PYL4, Abscisic acid receptor PYL4, Arabidopsis thaliana

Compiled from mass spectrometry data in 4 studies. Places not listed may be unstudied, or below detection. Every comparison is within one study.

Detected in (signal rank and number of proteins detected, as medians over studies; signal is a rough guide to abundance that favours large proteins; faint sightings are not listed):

• whole plant — no. 6900 of 10000 (1 study)

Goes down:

• 10 mM KNO3 vs 1 mM KNO3, in Col-0 wild type, in roots of 11-day-old Arabidopsis thaliana seedlings: quantified only in Col-0 1 mM (n=4)
• lon1-1 mutant vs wild type Col-0, in 8-day-old dark-grown seedlings of Arabidopsis thaliana: 1.8-fold (n=3)

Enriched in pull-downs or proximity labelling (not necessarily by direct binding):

• AHA-labelled click enrichment vs no-AHA control, in click-enriched newly synthesized proteins from Arabidopsis thaliana seedlings: 2.9-fold (n=4)